Title: HBS1 – Elongation factor 1 alpha-like protein, Saccharomyces cerevisiae

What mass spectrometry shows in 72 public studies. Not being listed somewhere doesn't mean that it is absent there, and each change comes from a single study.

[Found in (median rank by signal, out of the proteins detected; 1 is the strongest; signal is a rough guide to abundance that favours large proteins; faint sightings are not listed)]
- colonies; rank 1100 of 2500 (1 study)
- cultured cells; rank 1300 of 3300 (66 studies, middle half 1100 to 1700)
- meiotic cells; rank 1400 of 2600 (1 study)

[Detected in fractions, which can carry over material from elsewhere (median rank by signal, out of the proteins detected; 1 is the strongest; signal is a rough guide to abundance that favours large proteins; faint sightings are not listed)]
- cultured cells, monosome fraction F1; rank 220 of 1000 (1 study)
- cultured cells, 78,000 g pellet; rank 450 of 2800 (1 study)
- cultured cells, cytosol; rank 760 of 2600 (1 study)

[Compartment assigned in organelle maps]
- cytosol; yeast cells

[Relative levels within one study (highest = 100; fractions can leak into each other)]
- fractions of cultured cells: 78,000 g pellet 100, cytosol 63, 1,000 g pellet 43, 24,000 g pellet 42, down to 3,000 g pellet 17

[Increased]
- nitrogen limitation (C/N 50) vs carbon limitation, in Saccharomyces cerevisiae chemostat cultures at dilution rate 0.2 per hour: 1.4× (n=2)

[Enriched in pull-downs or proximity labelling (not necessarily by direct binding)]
- FLAG-tagged Jlp2 pull-down vs HA-tagged Jlp2 control, in anti-FLAG pull-downs from Saccharomyces cerevisiae cells: 5.4× (n=4)

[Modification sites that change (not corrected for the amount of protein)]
- S124 phosphorylation (P32769): PKA inhibitor vs untreated, in exponential growth, in Saccharomyces cerevisiae cells grown in SD medium: 2.7× lower (n=3)
- S124 phosphorylation (P32769): 8 days of starvation vs exponential growth, both untreated, in Saccharomyces cerevisiae cells grown in SD medium: 1.9× lower (n=3)
- S124 phosphorylation (P32769): heat shock vs exponential growth, both untreated, in Saccharomyces cerevisiae cells grown in SD medium: 3.1× lower (n=3)
- S124 phosphorylation (P32769): starvation vs exponential growth, in Saccharomyces cerevisiae BY4741 cells: 2.7× lower (n=2)